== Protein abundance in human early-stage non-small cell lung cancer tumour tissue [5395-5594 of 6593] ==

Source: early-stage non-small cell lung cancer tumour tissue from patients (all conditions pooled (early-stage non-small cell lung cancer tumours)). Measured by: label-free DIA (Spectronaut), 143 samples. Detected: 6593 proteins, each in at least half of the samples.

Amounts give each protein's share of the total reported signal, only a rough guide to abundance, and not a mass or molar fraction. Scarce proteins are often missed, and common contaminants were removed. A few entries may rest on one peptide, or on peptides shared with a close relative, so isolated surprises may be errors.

  MANSC1, MANSC domain-containing protein 1: 4.8 ppm, seen in 140 of 143
  GSTM4, Glutathione S-transferase Mu 4: 4.8 ppm, seen in 140 of 143
  THBD, Thrombomodulin: 4.8 ppm
  OSBPL3, Oxysterol-binding protein-related protein 3: 4.8 ppm
  FES, Tyrosine-protein kinase Fes/Fps: 4.8 ppm
  ACYP2, Acylphosphatase-2: 4.8 ppm
  MRPL47, Large ribosomal subunit protein uL29m: 4.8 ppm
  MMRN2, Multimerin-2: 4.8 ppm, seen in 142 of 143
  ARMC8, Armadillo repeat-containing protein 8: 4.8 ppm, seen in 141 of 143
  NDRG4, Protein NDRG4: 4.8 ppm, seen in 141 of 143
  TPK1, Thiamine pyrophosphokinase 1: 4.8 ppm, seen in 139 of 143
  HYCC1, Hyccin: 4.8 ppm, seen in 142 of 143
  STK4, Serine/threonine-protein kinase 4: 4.8 ppm
  YTHDC2, 3'-5' RNA helicase YTHDC2: 4.8 ppm, seen in 130 of 143
  CRTAC1, Cartilage acidic protein 1: 4.8 ppm
  RRAD, GTP-binding protein RAD: 4.7 ppm, seen in 133 of 143
  POLB, DNA polymerase beta: 4.7 ppm, seen in 141 of 143
  HSD17B6, 17-beta-hydroxysteroid dehydrogenase type 6: 4.7 ppm, seen in 142 of 143
  DDX56, Probable ATP-dependent RNA helicase DDX56: 4.7 ppm, seen in 142 of 143
  CDKAL1, Threonylcarbamoyladenosine tRNA methylthiotransferase: 4.7 ppm
  EDIL3, EGF-like repeat and discoidin I-like domain-containing protein 3: 4.7 ppm, seen in 142 of 143
  EPB41L5, Band 4.1-like protein 5: 4.7 ppm
  PDE3A, cGMP-inhibited 3',5'-cyclic phosphodiesterase 3A: 4.7 ppm, seen in 140 of 143
  IL18, Interleukin-18: 4.7 ppm
  RAD9A, Cell cycle checkpoint control protein RAD9A: 4.7 ppm, seen in 137 of 143
  RBM5, RNA-binding protein 5: 4.7 ppm
  CEP43, Centrosomal protein 43: 4.7 ppm, seen in 142 of 143
  MRPS10, Small ribosomal subunit protein uS10m: 4.7 ppm, seen in 138 of 143
  DTX2, Probable E3 ubiquitin-protein ligase DTX2: 4.7 ppm, seen in 136 of 143
  MRPL10, Large ribosomal subunit protein uL10m: 4.7 ppm, seen in 141 of 143
  MAB21L4, Protein mab-21-like 4: 4.7 ppm, seen in 141 of 143
  C8orf33, UPF0488 protein C8orf33: 4.7 ppm, seen in 138 of 143
  COL17A1, Collagen alpha-1(XVII) chain: 4.7 ppm, seen in 142 of 143
  LRRN4, Leucine-rich repeat neuronal protein 4: 4.7 ppm, seen in 140 of 143
  MTMR3, Phosphatidylinositol-3,5-bisphosphate 3-phosphatase MTMR3: 4.7 ppm, seen in 138 of 143
  PTPN7, Tyrosine-protein phosphatase non-receptor type 7: 4.7 ppm, seen in 141 of 143
  MRPS30, Large ribosomal subunit protein mL65: 4.7 ppm, seen in 140 of 143
  SPIRE1, Protein spire homolog 1: 4.7 ppm, seen in 134 of 143
  GNPDA2, Glucosamine-6-phosphate deaminase 2: 4.7 ppm, seen in 140 of 143
  TBP, TATA-box-binding protein: 4.7 ppm, seen in 135 of 143
  NLRC4, NLR family CARD domain-containing protein 4: 4.7 ppm, seen in 140 of 143
  DTNA, Dystrobrevin alpha: 4.7 ppm, seen in 133 of 143
  ACBD5, Acyl-CoA-binding domain-containing protein 5: 4.7 ppm, seen in 134 of 143
  VBP1, Prefoldin subunit 3: 4.7 ppm, seen in 142 of 143
  DYNLRB1, Dynein light chain roadblock-type 1: 4.7 ppm, seen in 134 of 143
  PROCR, Endothelial protein C receptor: 4.7 ppm, seen in 135 of 143
  RNASEL, 2-5A-dependent ribonuclease: 4.7 ppm, seen in 142 of 143
  CYB5R4, Cytochrome b5 reductase 4: 4.7 ppm
  TMPPE, Transmembrane protein with metallophosphoesterase domain: 4.7 ppm, seen in 136 of 143
  TMEM230, Transmembrane protein 230: 4.7 ppm
  PTGR3, Prostaglandin reductase 3: 4.7 ppm, seen in 141 of 143
  UTP15, U3 small nucleolar RNA-associated protein 15 homolog: 4.6 ppm
  MTOR, Serine/threonine-protein kinase mTOR: 4.6 ppm, seen in 141 of 143
  TBC1D2B, TBC1 domain family member 2B: 4.6 ppm
  INPP4B, Inositol polyphosphate 4-phosphatase type II: 4.6 ppm, seen in 140 of 143
  NLRX1, NLR family member X1: 4.6 ppm, seen in 142 of 143
  DENND1C, DENN domain-containing protein 1C: 4.6 ppm, seen in 134 of 143
  PLEKHF2, Pleckstrin homology domain-containing family F member 2: 4.6 ppm, seen in 141 of 143
  ZNF622, Cytoplasmic 60S subunit biogenesis factor ZNF622: 4.6 ppm, seen in 142 of 143
  CDC42EP1, Cdc42 effector protein 1: 4.6 ppm, seen in 142 of 143
  DNMT1, DNA (cytosine-5)-methyltransferase 1: 4.6 ppm, seen in 142 of 143
  ZBTB8OS, Protein archease: 4.6 ppm
  RRP8, Ribosomal RNA-processing protein 8: 4.6 ppm
  CD207, C-type lectin domain family 4 member K: 4.6 ppm, seen in 139 of 143
  STEAP2, Metalloreductase STEAP2: 4.6 ppm, seen in 140 of 143
  SRGAP2, SLIT-ROBO Rho GTPase-activating protein 2: 4.6 ppm, seen in 141 of 143
  ACOT11, Acyl-coenzyme A thioesterase 11: 4.6 ppm, seen in 138 of 143
  MTMR2, Phosphatidylinositol-3,5-bisphosphate 3-phosphatase MTMR2: 4.6 ppm
  SCFD2, Sec1 family domain-containing protein 2: 4.6 ppm, seen in 140 of 143
  SET, Protein SET: 4.6 ppm, seen in 142 of 143
  VIL1, Villin-1: 4.6 ppm, seen in 133 of 143
  SLC29A1, Equilibrative nucleoside transporter 1: 4.6 ppm, seen in 135 of 143
  FAM120B, Constitutive coactivator of peroxisome proliferator-activated receptor gamma: 4.6 ppm
  PARD6B, Partitioning defective 6 homolog beta: 4.6 ppm, seen in 134 of 143
  MCAT, Malonyl-CoA-acyl carrier protein transacylase, mitochondrial: 4.6 ppm
  AQP4, Aquaporin-4: 4.6 ppm, seen in 139 of 143
  ECHDC2, Enoyl-CoA hydratase domain-containing protein 2, mitochondrial: 4.5 ppm, seen in 141 of 143
  NOL9, Polynucleotide 5'-hydroxyl-kinase NOL9: 4.5 ppm, seen in 142 of 143
  SMPD3, Sphingomyelin phosphodiesterase 3: 4.5 ppm, seen in 142 of 143
  ATP8A1, Phospholipid-transporting ATPase IA: 4.5 ppm, seen in 142 of 143
  KIAA1328, Protein hinderin: 4.5 ppm, seen in 139 of 143
  RIN1, Ras and Rab interactor 1: 4.5 ppm, seen in 142 of 143
  INSR, Insulin receptor: 4.5 ppm, seen in 140 of 143
  GPCPD1, Glycerophosphocholine phosphodiesterase GPCPD1: 4.5 ppm, seen in 141 of 143
  SERPINA10, Protein Z-dependent protease inhibitor: 4.5 ppm, seen in 142 of 143
  NOP14, Nucleolar protein 14: 4.5 ppm, seen in 141 of 143
  SNRNP27, U4/U6.U5 small nuclear ribonucleoprotein 27 kDa protein: 4.5 ppm
  BTN3A3, Butyrophilin subfamily 3 member A3: 4.5 ppm, seen in 142 of 143
  SCAF11, Protein SCAF11: 4.5 ppm, seen in 140 of 143
  PTPRJ, Receptor-type tyrosine-protein phosphatase eta: 4.5 ppm, seen in 139 of 143
  KDM5C, Lysine-specific demethylase 5C: 4.5 ppm, seen in 137 of 143
  GDE1, Glycerophosphodiester phosphodiesterase 1: 4.5 ppm, seen in 142 of 143
  PHLDB1, Pleckstrin homology-like domain family B member 1: 4.5 ppm
  NBEAL2, Neurobeachin-like protein 2: 4.5 ppm, seen in 137 of 143
  TRIM26, Tripartite motif-containing protein 26: 4.5 ppm
  DCAF1, DDB1- and CUL4-associated factor 1: 4.4 ppm
  GDA, Guanine deaminase: 4.4 ppm, seen in 140 of 143
  NOP16, Nucleolar protein 16: 4.4 ppm
  RPAP1, RNA polymerase II-associated protein 1: 4.4 ppm
  ABCB10, ATP-binding cassette sub-family B member 10, mitochondrial: 4.4 ppm
  KCNAB2, Voltage-gated potassium channel subunit beta-2: 4.4 ppm, seen in 141 of 143
  SLC16A7, Monocarboxylate transporter 2: 4.4 ppm, seen in 134 of 143
  NMRK1, Nicotinamide riboside kinase 1: 4.4 ppm, seen in 129 of 143
  MFSD6, Major facilitator superfamily domain-containing protein 6: 4.4 ppm
  GRAP2, GRB2-related adapter protein 2: 4.4 ppm, seen in 140 of 143
  ACOX3, Peroxisomal acyl-coenzyme A oxidase 3: 4.4 ppm, seen in 136 of 143
  BPIFB1, BPI fold-containing family B member 1: 4.4 ppm, seen in 140 of 143
  POLA2, DNA polymerase alpha subunit B: 4.4 ppm, seen in 137 of 143
  RNF220, E3 ubiquitin-protein ligase RNF220: 4.4 ppm, seen in 137 of 143
  NBAS, NBAS subunit of NRZ tethering complex: 4.4 ppm, seen in 142 of 143
  NOM1, Nucleolar MIF4G domain-containing protein 1: 4.4 ppm, seen in 142 of 143
  ELP3, Elongator complex protein 3: 4.4 ppm, seen in 141 of 143
  HAPLN1, Hyaluronan and proteoglycan link protein 1: 4.4 ppm, seen in 142 of 143
  SSU72, RNA polymerase II subunit A C-terminal domain phosphatase SSU72: 4.4 ppm, seen in 136 of 143
  TMEM163, Transmembrane protein 163: 4.4 ppm, seen in 140 of 143
  NBEAL1, Neurobeachin-like protein 1: 4.4 ppm
  RAB2B, Ras-related protein Rab-2B: 4.3 ppm
  ERBIN, Erbin: 4.3 ppm
  PDZD8, PDZ domain-containing protein 8: 4.3 ppm, seen in 140 of 143
  LDHD, Probable D-lactate dehydrogenase, mitochondrial: 4.3 ppm
  CLTRN, Collectrin: 4.3 ppm, seen in 138 of 143
  PNMA2, Paraneoplastic antigen Ma2: 4.3 ppm, seen in 139 of 143
  PLXND1, Plexin-D1: 4.3 ppm
  MACC1, Metastasis-associated in colon cancer protein 1: 4.3 ppm, seen in 139 of 143
  RHOT1, Mitochondrial Rho GTPase 1: 4.3 ppm
  AADAC, Arylacetamide deacetylase: 4.3 ppm, seen in 140 of 143
  MELTF, Melanotransferrin: 4.3 ppm, seen in 138 of 143
  CLASP2, CLIP-associating protein 2: 4.3 ppm, seen in 142 of 143
  AGO3, Protein argonaute-3: 4.3 ppm, seen in 139 of 143
  UBASH3B, Ubiquitin-associated and SH3 domain-containing protein B: 4.3 ppm, seen in 136 of 143
  PEX13, Peroxisomal membrane protein PEX13: 4.3 ppm, seen in 141 of 143
  ZFTRAF1, Zinc finger TRAF-type-containing protein 1: 4.3 ppm, seen in 142 of 143
  RIOX1, Ribosomal oxygenase 1: 4.3 ppm, seen in 140 of 143
  HDDC2, 5'-deoxynucleotidase HDDC2: 4.3 ppm, seen in 140 of 143
  FAM120C, Constitutive coactivator of PPAR-gamma-like protein 2: 4.3 ppm, seen in 139 of 143
  HAUS5, HAUS augmin-like complex subunit 5: 4.3 ppm, seen in 140 of 143
  MIER1, Mesoderm induction early response protein 1: 4.3 ppm, seen in 142 of 143
  GPM6B, Neuronal membrane glycoprotein M6-b: 4.3 ppm, seen in 137 of 143
  KATNAL1, Katanin p60 ATPase-containing subunit A-like 1: 4.3 ppm, seen in 134 of 143
  UPK3BL1/UPK3BL2, Uroplakin-3b-like protein 1: 4.3 ppm, seen in 141 of 143
  CAPN5, Calpain-5: 4.3 ppm, seen in 139 of 143
  MME, Neprilysin: 4.3 ppm
  NEGR1, Neuronal growth regulator 1: 4.3 ppm, seen in 126 of 143
  REXO4, RNA exonuclease 4: 4.3 ppm
  CPNE8, Copine-8: 4.3 ppm, seen in 129 of 143
  GPAT4, Glycerol-3-phosphate acyltransferase 4: 4.2 ppm, seen in 138 of 143
  MADD, MAP kinase-activating death domain protein: 4.2 ppm
  HLA-DQA1, HLA class II histocompatibility antigen, DQ alpha 1 chain: 4.2 ppm, seen in 134 of 143
  OSBPL1A, Oxysterol-binding protein-related protein 1: 4.2 ppm, seen in 140 of 143
  XRCC4, DNA repair protein XRCC4: 4.2 ppm
  WDFY4, WD repeat- and FYVE domain-containing protein 4: 4.2 ppm, seen in 136 of 143
  EMSY, BRCA2-interacting transcriptional repressor EMSY: 4.2 ppm, seen in 140 of 143
  PLCB1, 1-phosphatidylinositol 4,5-bisphosphate phosphodiesterase beta-1: 4.2 ppm
  EXOC6, Exocyst complex component 6: 4.2 ppm, seen in 142 of 143
  RIF1, Telomere-associated protein RIF1: 4.2 ppm, seen in 141 of 143
  NARF, Nuclear prelamin A recognition factor: 4.2 ppm, seen in 139 of 143
  CRTC2, CREB-regulated transcription coactivator 2: 4.2 ppm
  IGFBP3, Insulin-like growth factor-binding protein 3: 4.2 ppm, seen in 137 of 143
  FYN, Tyrosine-protein kinase Fyn: 4.2 ppm, seen in 142 of 143
  SYP, Synaptophysin: 4.2 ppm, seen in 138 of 143
  CDH3, Cadherin-3: 4.2 ppm, seen in 138 of 143
  ACP6, Lysophosphatidic acid phosphatase type 6: 4.2 ppm, seen in 140 of 143
  MARS2, Methionine--tRNA ligase, mitochondrial: 4.2 ppm, seen in 141 of 143
  SP2, Transcription factor Sp2: 4.1 ppm, seen in 142 of 143
  LZIC, Protein LZIC: 4.1 ppm, seen in 142 of 143
  TYMS, Thymidylate synthase: 4.1 ppm, seen in 137 of 143
  PDP1, [Pyruvate dehydrogenase [acetyl-transferring]]-phosphatase 1, mitochondrial: 4.1 ppm, seen in 139 of 143
  SNIP1, Smad nuclear-interacting protein 1: 4.1 ppm, seen in 135 of 143
  GPRIN1, G protein-regulated inducer of neurite outgrowth 1: 4.1 ppm
  GTF3C3, General transcription factor 3C polypeptide 3: 4.1 ppm, seen in 140 of 143
  UTP18, U3 small nucleolar RNA-associated protein 18 homolog: 4.1 ppm
  LYRM4, LYR motif-containing protein 4: 4.1 ppm, seen in 133 of 143
  KIAA0408, Uncharacterized protein KIAA0408: 4.1 ppm, seen in 138 of 143
  METTL15, 12S rRNA N(4)-cytidine methyltransferase METTL15: 4.1 ppm, seen in 142 of 143
  SAAL1, Protein SAAL1: 4.1 ppm, seen in 139 of 143
  ATP11B, Phospholipid-transporting ATPase IF: 4.1 ppm, seen in 133 of 143
  TRA2A, Transformer-2 protein homolog alpha: 4.1 ppm, seen in 142 of 143
  ARHGAP12, Rho GTPase-activating protein 12: 4.1 ppm, seen in 141 of 143
  SPAST, Spastin: 4.1 ppm
  MFAP1, Microfibrillar-associated protein 1: 4.1 ppm, seen in 141 of 143
  CBX4, E3 SUMO-protein ligase CBX4: 4.1 ppm, seen in 142 of 143
  CENPV, Centromere protein V: 4.1 ppm, seen in 140 of 143
  ITGA11, Integrin alpha-11: 4.1 ppm, seen in 139 of 143
  L2HGDH, L-2-hydroxyglutarate dehydrogenase, mitochondrial: 4.1 ppm, seen in 139 of 143
  ZDHHC3, Palmitoyltransferase ZDHHC3: 4.1 ppm, seen in 132 of 143
  DHX8, ATP-dependent RNA helicase DHX8: 4.1 ppm, seen in 141 of 143
  PCID2, PCI domain-containing protein 2: 4.1 ppm
  CBFA2T2, Protein CBFA2T2: 4.1 ppm, seen in 132 of 143
  PFDN5, Prefoldin subunit 5: 4.1 ppm, seen in 142 of 143
  OXSM, 3-oxoacyl-[acyl-carrier-protein] synthase, mitochondrial: 4.1 ppm
  SPIN1, Spindlin-1: 4.1 ppm
  PHACTR4, Phosphatase and actin regulator 4: 4.1 ppm, seen in 140 of 143
  RAC3, Ras-related C3 botulinum toxin substrate 3: 4.1 ppm, seen in 132 of 143
  KBTBD2, Kelch repeat and BTB domain-containing protein 2: 4.1 ppm
  TNS2, Tensin-2: 4.1 ppm
  DDX55, ATP-dependent RNA helicase DDX55: 4.1 ppm, seen in 141 of 143
  PIH1D1, PIH1 domain-containing protein 1: 4.1 ppm, seen in 141 of 143
  BUD23, 18S rRNA (guanine-N(7))-methyltransferase: 4 ppm, seen in 142 of 143
  RUFY3, Protein RUFY3: 4 ppm, seen in 142 of 143
  PIPOX, Peroxisomal sarcosine oxidase: 4 ppm, seen in 137 of 143